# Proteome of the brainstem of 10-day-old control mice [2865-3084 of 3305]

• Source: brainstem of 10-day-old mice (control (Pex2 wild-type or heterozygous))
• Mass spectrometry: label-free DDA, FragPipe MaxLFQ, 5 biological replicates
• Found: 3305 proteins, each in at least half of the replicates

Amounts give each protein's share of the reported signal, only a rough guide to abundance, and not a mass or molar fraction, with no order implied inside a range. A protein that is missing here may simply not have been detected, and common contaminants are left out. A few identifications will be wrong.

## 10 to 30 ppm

| gene | name |
| --- | --- |
| Abcf3 | ATP-binding cassette sub-family F member 3 |
| Acad11 | Acyl-CoA dehydrogenase family member 11 |
| Acsf3 | Malonate--CoA ligase ACSF3, mitochondrial |
| Acy1 | Aminoacylase-1 |
| Adcy2 | Adenylate cyclase type 2 |
| Agap2 | Arf-GAP with GTPase, ANK repeat and PH domain-containing protein 2 |
| Agt | Angiotensinogen |
| Alpl | Alkaline phosphatase, tissue-nonspecific isozyme |
| Ankrd13d | Ankyrin repeat domain-containing protein 13D |
| Arhgap12 | Rho GTPase-activating protein 12 |
| Arhgap26 | Rho GTPase-activating protein 26 |
| Arhgdib | Rho GDP-dissociation inhibitor 2 |
| Armc8 | Armadillo repeat-containing protein 8 |
| Arvcf | Splicing regulator ARVCF |
| Ate1 | Arginyl-tRNA--protein transferase 1 |
| Atp6ap2 | Renin receptor |
| Atp8a2 | Phospholipid-transporting ATPase IB |
| Atrn | Attractin |
| B3glct | Beta-1,3-glucosyltransferase |
| Bag2 | BAG family molecular chaperone regulator 2 |
| Bag3 | BAG family molecular chaperone regulator 3 |
| Baiap3 | BAI1-associated protein 3 |
| Bcs1l | Mitochondrial chaperone BCS1 |
| Brcc3 | Lys-63-specific deubiquitinase BRCC36 |
| C2cd2l | Phospholipid transfer protein C2CD2L |
| C2cd4c | C2 calcium-dependent domain-containing protein 4C |
| Ca1 | Carbonic anhydrase 1 |
| Camsap1 | Calmodulin-regulated spectrin-associated protein 1 |
| Capn1 | Calpain-1 catalytic subunit |
| Carmil2 | Capping protein, Arp2/3 and myosin-I linker protein 2 |
| Cavin1 | Caveolae-associated protein 1 |
| Ccdc124 | Coiled-coil domain-containing protein 124 |
| Ccdc93 | Coiled-coil domain-containing protein 93 |
| Cdk5rap3 | CDK5 regulatory subunit-associated protein 3 |
| Celf4 | CUGBP Elav-like family member 4 |
| Chadl | Chondroadherin-like protein |
| Chga | Chromogranin-A |
| Clgn | Calmegin |
| Clstn3 | Calsyntenin-3 |
| Cnot1 | CCR4-NOT transcription complex subunit 1 |
| Cntn4 | Contactin-4 |
| Cntnap4 | Contactin-associated protein-like 4 |
| Ctsz | Cathepsin Z |
| Cybc1 | Cytochrome b-245 chaperone 1 |
| Ddx42 | ATP-dependent RNA helicase DDX42 |
| Ddx46 | Probable ATP-dependent RNA helicase DDX46 |
| Dmd | Dystrophin |
| Dnajb12 | DnaJ homolog subfamily B member 12 |
| Dner | Delta and Notch-like epidermal growth factor-related receptor |
| Dock1 | Dedicator of cytokinesis protein 1 |
| Dock7 | Dedicator of cytokinesis protein 7 |
| Dus3l | tRNA-dihydrouridine(47) synthase [NAD(P)(+)]-like |
| Efnb3 | Ephrin-B3 |
| Ehbp1 | EH domain-binding protein 1 |
| Eif2b1 | Translation initiation factor eIF2B subunit alpha |
| Elmo2 | Engulfment and cell motility protein 2 |
| Elmod1 | ELMO domain-containing protein 1 |
| Epha4 | Ephrin type-A receptor 4 |
| Erg28 | Ergosterol biosynthetic protein 28 homolog |
| Fa2h | Fatty acid 2-hydroxylase |
| Fam234b | Protein FAM234B |
| Fbxo41 | F-box only protein 41 |
| Fdxr | NADPH:adrenodoxin oxidoreductase, mitochondrial |
| Gale | UDP-glucose 4-epimerase |
| Galnt2 | Polypeptide N-acetylgalactosaminyltransferase 2 |
| Gc | Vitamin D-binding protein |
| Gfer | FAD-linked sulfhydryl oxidase ALR |
| Gga3 | ADP-ribosylation factor-binding protein GGA3 |
| Gigyf2 | GRB10-interacting GYF protein 2 |
| Glb1 | Beta-galactosidase |
| Glrb | Glycine receptor subunit beta |
| Gltp | Glycolipid transfer protein |
| Golga5 | Golgin subfamily A member 5 |
| Gpc5 | Glypican-5 |
| Gpcpd1 | Glycerophosphocholine phosphodiesterase GPCPD1 |
| Gpr158 | Metabotropic glycine receptor |
| Grid2 | Glutamate receptor ionotropic, delta-2 |
| Grm1 | Metabotropic glutamate receptor 1 |
| Hdac1 | Histone deacetylase 1 |
| Hectd1 | E3 ubiquitin-protein ligase HECTD1 |
| Hectd3 | E3 ubiquitin-protein ligase HECTD3 |
| Hmgn5 | High mobility group nucleosome-binding domain-containing protein 5 |
| Hspa14 | Heat shock 70 kDa protein 14 |
| Hspg2 | Basement membrane-specific heparan sulfate proteoglycan core protein |
| Iba57 | Iron-sulfur cluster assembly factor IBA57, mitochondrial |
| Ik | Protein Red |
| Ilvbl | 2-hydroxyacyl-CoA lyase 2 |
| Kalrn | Kalirin |
| Klhl22 | Kelch-like protein 22 |
| Kndc1 | Kinase non-catalytic C-lobe domain-containing protein 1 |
| Kyat1 | Kynurenine--oxoglutarate transaminase 1 |
| Larp6 | La-related protein 6 |
| Lars2 | Probable leucine--tRNA ligase, mitochondrial |
| Ldah | Lipid droplet-associated hydrolase |
| Lgmn | Legumain |
| Lmbrd2 | G-protein coupled receptor-associated protein LMBRD2 |
| Lpcat1 | Lysophosphatidylcholine acyltransferase 1 |
| Luzp1 | Leucine zipper protein 1 |
| Lysmd1 | LysM and putative peptidoglycan-binding domain-containing protein 1 |
| Macrod2 | ADP-ribose glycohydrolase MACROD2 |
| Mcat | Malonyl-CoA-acyl carrier protein transacylase, mitochondrial |
| Mical3 | [F-actin]-monooxygenase MICAL3 |
| Micu1 | Calcium uptake protein 1, mitochondrial |
| Mlst8 | Target of rapamycin complex subunit LST8 |
| Mlycd | Malonyl-CoA decarboxylase, mitochondrial |
| Mms19 | MMS19 nucleotide excision repair protein homolog |
| Mrpl15 | Large ribosomal subunit protein uL15m |
| Mrpl22 | Large ribosomal subunit protein uL22m |
| Mrpl38 | Large ribosomal subunit protein mL38 |
| Mrpl44 | Large ribosomal subunit protein mL44 |
| Mrpl48 | Large ribosomal subunit protein mL48 |
| Mrpl55 | Large ribosomal subunit protein mL55 |
| Mrps11 | Small ribosomal subunit protein uS11m |
| Mrps15 | Small ribosomal subunit protein uS15m |
| Mrps2 | Small ribosomal subunit protein uS2m |
| Mrps31 | Small ribosomal subunit protein mS31 |
| Mvb12b | Multivesicular body subunit 12B |
| Mycbp2 | E3 ubiquitin-protein ligase MYCBP2 |
| Myo1b | Unconventional myosin-Ib |
| Ncbp2 | Nuclear cap-binding protein subunit 2 |
| Ndufv3 | NADH dehydrogenase [ubiquinone] flavoprotein 3, mitochondrial |
| Necab2 | N-terminal EF-hand calcium-binding protein 2 |
| Nedd4l | E3 ubiquitin-protein ligase NEDD4-like |
| Nemf | Ribosome quality control complex subunit NEMF |
| Nisch | Nischarin |
| Nptx1 | Neuronal pentraxin-1 |
| Nucb1 | Nucleobindin-1 |
| Nudcd2 | NudC domain-containing protein 2 |
| Nufip2 | FMR1-interacting protein NUFIP2 |
| Numa1 | Nuclear mitotic apparatus protein 1 |
| Nup98 | Nuclear pore complex protein Nup98-Nup96 |
| Ocrl | Inositol polyphosphate 5-phosphatase OCRL |
| Odr4 | Protein odr-4 homolog |
| Oxa1l | Mitochondrial inner membrane protein OXA1L |
| Parvb | Beta-parvin |
| Pds5b | Sister chromatid cohesion protein PDS5 homolog B |
| Pfkfb2 | 6-phosphofructo-2-kinase/fructose-2,6-bisphosphatase 2 |
| Plcd1 | 1-phosphatidylinositol 4,5-bisphosphate phosphodiesterase delta-1 |
| Plppr4 | Phospholipid phosphatase-related protein type 4 |
| Plrg1 | Pleiotropic regulator 1 |
| Plxdc2 | Plexin domain-containing protein 2 |
| Plxnb3 | Plexin-B3 |
| Pnpt1 | Polyribonucleotide nucleotidyltransferase 1, mitochondrial |
| Pofut2 | GDP-fucose protein O-fucosyltransferase 2 |
| Poldip3 | Polymerase delta-interacting protein 3 |
| Polr2b | DNA-directed RNA polymerase II subunit RPB2 |
| Pon2 | Serum paraoxonase/arylesterase 2 |
| Ppig | Peptidyl-prolyl cis-trans isomerase G |
| Ppp6r2 | Serine/threonine-protein phosphatase 6 regulatory subunit 2 |
| Prcp | Lysosomal Pro-X carboxypeptidase |
| Prkce | Protein kinase C epsilon type |
| Prps2 | Ribose-phosphate pyrophosphokinase 2 |
| Prune2 | Protein prune homolog 2 |
| Psd2 | PH and SEC7 domain-containing protein 2 |
| Ptdss1 | Phosphatidylserine synthase 1 |
| Ptk7 | Inactive tyrosine-protein kinase 7 |
| Ptma | Prothymosin alpha |
| Ptprn2 | Receptor-type tyrosine-protein phosphatase N2 |
| Q91V76 | Ester hydrolase C11orf54 homolog |
| Rab11fip2 | Rab11 family-interacting protein 2 |
| Rabgef1 | Rab5 GDP/GTP exchange factor |
| Ranbp2 | E3 SUMO-protein ligase RanBP2 |
| Ranbp6 | Ran-binding protein 6 |
| Rap2b | Ras-related protein Rap-2b |
| Rapgef2 | Rap guanine nucleotide exchange factor 2 |
| Rbm12 | RNA-binding protein 12 |
| Rbm17 | Splicing factor 45 |
| Rftn2 | Raftlin-2 |
| Rgs6 | Regulator of G-protein signaling 6 |
| Rpap3 | RNA polymerase II-associated protein 3 |
| Rps6ka1 | Ribosomal protein S6 kinase alpha-1 |
| Rps6ka2 | Ribosomal protein S6 kinase alpha-2 |
| Rptor | Regulatory-associated protein of mTOR |
| Rwdd2a | RWD domain-containing protein 2A |
| Sardh | Sarcosine dehydrogenase, mitochondrial |
| Sec23b | Protein transport protein Sec23B |
| Sec61g | Protein transport protein Sec61 subunit gamma |
| Selenoo | Protein adenylyltransferase SelO, mitochondrial |
| Sema4a | Semaphorin-4A |
| Sephs1 | Selenide, water dikinase 1 |
| Septin10 | Septin-10 |
| Serinc1 | Serine incorporator 1 |
| Sgsm1 | Small G protein signaling modulator 1 |
| Slc4a8 | Electroneutral sodium bicarbonate exchanger 1 |
| Smarce1 | SWI/SNF-related matrix-associated actin-dependent regulator of chromatin subfamily E member 1 |
| Smc3 | Structural maintenance of chromosomes protein 3 |
| Smpd3 | Sphingomyelin phosphodiesterase 3 |
| Son | Protein SON |
| Spag7 | Sperm-associated antigen 7 |
| Spin1 | Spindlin-1 |
| Srsf4 | Serine/arginine-rich splicing factor 4 |
| Stx17 | Syntaxin-17 |
| Suox | Sulfite oxidase, mitochondrial |
| Tbc1d9b | TBC1 domain family member 9B |
| Tbcel | Tubulin-specific chaperone cofactor E-like protein |
| Thnsl1 | Threonine synthase-like 1 |
| Tmem165 | Putative divalent cation/proton antiporter TMEM165 |
| Tom1 | Target of Myb1 membrane trafficking protein |
| Tomm22 | Mitochondrial import receptor subunit TOM22 homolog |
| Trappc12 | Trafficking protein particle complex subunit 12 |
| Trim46 | Tripartite motif-containing protein 46 |
| Ttyh3 | Protein tweety homolog 3 |
| Tubgcp2 | Gamma-tubulin complex component 2 |
| Ufsp2 | Ufm1-specific protease 2 |
| Umps | Uridine 5'-monophosphate synthase |
| Usp47 | Ubiquitin carboxyl-terminal hydrolase 47 |
| Vps13c | Intermembrane lipid transfer protein VPS13C |
| Vps33b | Vacuolar protein sorting-associated protein 33B |
| Wbp11 | WW domain-binding protein 11 |
| Wdr18 | WD repeat-containing protein 18 |
| Wdr26 | WD repeat-containing protein 26 |
| Wdr5 | WD repeat-containing protein 5 |
| Wnk1 | Serine/threonine-protein kinase WNK1 |
| Wwox | WW domain-containing oxidoreductase |
| Yars2 | Tyrosine--tRNA ligase, mitochondrial |
| Yme1l1 | ATP-dependent zinc metalloprotease YME1L1 |
| Zc3h15 | Zinc finger CCCH domain-containing protein 15 |
| Zc3h18 | Zinc finger CCCH domain-containing protein 18 |
| Znf512 | Zinc finger protein 512 |
| Zwint | Outer kinetochore KNL1 complex subunit ZWINT |